SLC25A11, Mitochondrial 2-oxoglutarate/malate carrier protein, Equus caballus [A0A9L0RFG6]

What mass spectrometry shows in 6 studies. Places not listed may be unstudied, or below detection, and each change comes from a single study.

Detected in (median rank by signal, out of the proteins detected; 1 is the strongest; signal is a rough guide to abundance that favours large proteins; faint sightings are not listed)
• right ventricle  rank 260 of 4600 (1 study)
• left ventricle  rank 350 of 3600 (2 studies, 200 to 500)
• right atrium  rank 390 of 3900 (2 studies, 210 to 580)
• left atrium  rank 360 of 3100 (3 studies, 340 to 520)
• superficial digital flexor tendon  rank 1700 of 4600 (1 study)
• deep digital flexor tendon  rank 1700 of 3900 (1 study)
• common digital extensor tendon  rank 1900 of 3800 (1 study)
• articular cartilage  rank 2000 of 3000 (1 study)
• myofibroblasts  rank 2200 of 3200 (1 study)